== Rattus norvegicus Tspan33 – Tetraspanin ==

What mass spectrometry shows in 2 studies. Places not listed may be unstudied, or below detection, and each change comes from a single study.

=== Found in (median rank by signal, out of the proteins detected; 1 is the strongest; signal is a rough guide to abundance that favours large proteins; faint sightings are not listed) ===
blood; #300 of 1400 (1 study)

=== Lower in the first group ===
membrane-enriched fraction of rat L6 myoblast cell line differentiated into myotubes; 3 days of differentiation vs undifferentiated myoblasts: 1.7× (n=3)
membrane-enriched fraction of rat L6 myoblast cell line differentiated into myotubes; 7-day myotubes vs undifferentiated myoblasts: 2.3× (n=3)